**Protein disulfide-isomerase (p4hb), Xenopus tropicalis**

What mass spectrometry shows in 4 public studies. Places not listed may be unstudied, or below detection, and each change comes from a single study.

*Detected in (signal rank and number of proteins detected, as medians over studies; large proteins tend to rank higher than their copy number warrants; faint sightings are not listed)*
- embryo  rank 29 of 1900 (1 study)
- back skin  rank 36 of 2100 (1 study)
- toe tip  rank 40 of 2300 (1 study)
- toe tip with claw  rank 54 of 2100 (1 study)
- stratum corneum  rank 69 of 290 (1 study)

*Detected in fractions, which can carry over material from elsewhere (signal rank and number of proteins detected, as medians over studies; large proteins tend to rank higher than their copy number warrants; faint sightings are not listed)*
- skin, stratum corneum  rank 59 of 1200 (1 study)